**Chlamydomonas reinhardtii CHLRE_05g234700v5 (Pyruvate kinase)**

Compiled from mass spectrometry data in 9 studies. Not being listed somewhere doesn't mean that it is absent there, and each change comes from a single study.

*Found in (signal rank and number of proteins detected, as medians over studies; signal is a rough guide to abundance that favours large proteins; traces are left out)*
cultured cells — #1600 of 3600 (7 studies, 590 to 2800)

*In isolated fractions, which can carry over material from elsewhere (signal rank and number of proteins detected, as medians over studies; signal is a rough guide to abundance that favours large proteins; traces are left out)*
cultured cells, cilia — #43 of 820 (1 study)
cultured cells, extracellular vesicles — #110 of 1400 (1 study)

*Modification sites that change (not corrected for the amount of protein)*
S79 phosphorylation (CHLRE_05g234700v5): PetD ΔN vs wild type, in Chlamydomonas reinhardtii cells: 2.2× lower (n=4)
S94 phosphorylation (CHLRE_05g234700v5): PetD ΔN vs wild type, in Chlamydomonas reinhardtii cells: 2.3× lower (n=4)